Title: RUXE Small nuclear ribonucleoprotein E in Salmo salar [B5X6H9]

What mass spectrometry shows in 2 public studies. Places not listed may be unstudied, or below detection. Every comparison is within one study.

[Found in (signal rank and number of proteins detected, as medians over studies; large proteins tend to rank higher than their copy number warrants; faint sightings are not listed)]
- pituitary gland — no. 690 of 9400 (1 study)
- cerebellum — no. 1000 of 9300 (1 study)
- telencephalon — no. 1700 of 9700 (1 study)
- optic tectum — no. 1800 of 9400 (1 study)
- skin mucus — no. 600 of 860 (1 study)
- medulla oblongata — no. 2400 of 9100 (1 study)